== conserved Plasmodium protein, unknown function (PBANKA_1102900), Plasmodium berghei ==

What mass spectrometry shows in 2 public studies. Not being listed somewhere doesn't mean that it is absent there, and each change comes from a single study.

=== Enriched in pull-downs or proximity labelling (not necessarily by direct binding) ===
  mCherry-PP1c pull-down vs wild-type control pull-down, in anti-RFP pull-downs from Plasmodium berghei ANKA gametocytes: 3.6× (n=5)
  ARK2-GFP pull-down vs GFP alone, in activated male gametocytes of Plasmodium berghei ANKA, anti-GFP pull-downs: quantified only in ARK2-GFP (n=2)
  EB1-GFP pull-down vs GFP alone, in activated male gametocytes of Plasmodium berghei ANKA, anti-GFP pull-downs: quantified only in EB1-GFP (n=2)